Title: gnl2 (Nucleolar GTP-binding protein 2) in Danio rerio [Q7SZQ9]

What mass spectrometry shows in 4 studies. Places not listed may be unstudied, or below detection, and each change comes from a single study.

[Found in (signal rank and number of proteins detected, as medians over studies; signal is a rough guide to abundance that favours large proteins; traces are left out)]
• PAC2 cells	rank 3900 of 6400 (1 study)
• larval trunk	rank 3700 of 5700 (1 study)
• liver	rank 3600 of 5200 (1 study)
• larva	rank 3900 of 6000 (1 study)